**At3g19895 (RING/U-box superfamily protein) in Arabidopsis thaliana**

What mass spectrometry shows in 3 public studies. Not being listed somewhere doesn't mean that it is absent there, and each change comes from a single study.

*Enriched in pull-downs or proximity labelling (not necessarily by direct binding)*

  RGA-TurboID pull-down vs GFP-TurboID control — streptavidin pull-downs from Arabidopsis thaliana seedlings expressing RGA-TurboID vs streptavidin pull-downs from Arabidopsis thaliana seedlings expressing GFP-TurboID — 2.5x (n=3)
  histone H2B-TurboID pull-down vs nuclear TurboID-YFP control — biotin-labelled streptavidin pull-downs from transgenic Arabidopsis thaliana seedlings expressing nuclear TurboID-YFP — 4.6x (n=3)
  CHR4 pull-down vs YFP alone — GFP-trap pull-downs from nuclei of Arabidopsis thaliana shoot tissue — quantified only in CHR4 bait (n=3)
  AP1 pull-down vs YFP alone — GFP-trap pull-downs from nuclei of Arabidopsis thaliana shoot tissue — quantified only in AP1 bait (n=3)